Title: CALU – Calumenin, Equus caballus

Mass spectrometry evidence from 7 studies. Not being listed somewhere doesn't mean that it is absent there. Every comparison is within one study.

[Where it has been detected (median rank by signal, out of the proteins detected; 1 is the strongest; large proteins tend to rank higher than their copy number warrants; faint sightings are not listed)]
- superficial digital flexor tendon: no. 620 of 4600 (1 study)
- right atrium: no. 600 of 3900 (2 studies, 500 to 700)
- right ventricle: no. 670 of 4600 (1 study)
- deep digital flexor tendon: no. 660 of 3900 (1 study)
- common digital extensor tendon: no. 660 of 3800 (1 study)
- endometrium: no. 490 of 2000 (1 study)
- left atrium: no. 700 of 3100 (3 studies, 310 to 710)
- myofibroblasts: no. 830 of 3200 (1 study)
- articular cartilage: no. 920 of 3000 (1 study)
- left ventricle: no. 1100 of 3600 (2 studies, 1000 to 1300)

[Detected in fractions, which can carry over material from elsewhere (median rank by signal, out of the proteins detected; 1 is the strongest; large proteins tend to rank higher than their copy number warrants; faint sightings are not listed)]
- co-culture, culture medium: no. 140 of 600 (1 study)
- myofibroblasts, culture medium: no. 160 of 610 (1 study)